Title: Proteins co-immunoprecipitated with myc-tagged ClpP2 from cross-linked Listeria monocytogenes grown at 20 °C

Listeria monocytogenes has two ClpP protease subunits. ClpP1 and ClpP2 can form a mixed barrel-shaped chamber that degrades proteins delivered by unfolding partners such as ClpX. Here, EGD-e cells carrying a chromosomal myc tag on ClpP2 were grown at 20 °C and treated with the membrane-permeable cross-linker DSSO to capture transient partners and substrates. ClpP2 was then pulled down with an anti-c-Myc antibody and compared with pull-downs using an isotype control antibody.

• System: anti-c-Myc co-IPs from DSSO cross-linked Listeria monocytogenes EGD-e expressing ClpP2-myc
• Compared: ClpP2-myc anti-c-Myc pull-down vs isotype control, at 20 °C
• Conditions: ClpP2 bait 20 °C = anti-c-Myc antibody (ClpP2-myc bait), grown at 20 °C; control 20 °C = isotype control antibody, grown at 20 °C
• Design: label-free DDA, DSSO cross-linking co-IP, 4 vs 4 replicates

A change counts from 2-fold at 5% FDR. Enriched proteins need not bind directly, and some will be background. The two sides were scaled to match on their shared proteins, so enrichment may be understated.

Of 536 proteins tested, 9 were enriched.

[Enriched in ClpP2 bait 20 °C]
ATP-dependent Clp protease proteolytic subunit (clpP) [Q9RQI6]: 120x, q=1e-11.

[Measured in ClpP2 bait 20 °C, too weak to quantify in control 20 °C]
Cytidine deaminase (lmo1463) [Q8Y749]: 4/4 replicates; ATP phosphoribosyltransferase regulatory subunit (hisZ) [Q8Y9F9]: 4/4 replicates; ATP phosphoribosyltransferase (hisG) [Q8Y9G0]: 4/4 replicates; Lmo2692 protein (lmo2692) [Q8Y3Y7]: 4/4 replicates; 4-diphosphocytidyl-2-C-methyl-D-erythritol kinase (ispE) [Q8YAE1]: 4/4 replicates; Lmo2829 protein (lmo2829) [Q8Y3K6]: 4/4 replicates; UDP-N-acetylmuramoylalanine--D-glutamate ligase (murD) [Q8Y5M1]: 4/4 replicates; Lmo1737 protein (lmo1737) [Q8Y6F0]: 4/4 replicates.

The tagged bait itself is strongly enriched (about 117-fold). HisG and HisZ, the catalytic and regulatory subunits of ATP phosphoribosyltransferase that catalyses the first step of histidine synthesis, were both detected only with the bait. Because cross-linking freezes brief contacts, enriched proteins may be substrates in transit rather than stable complex members.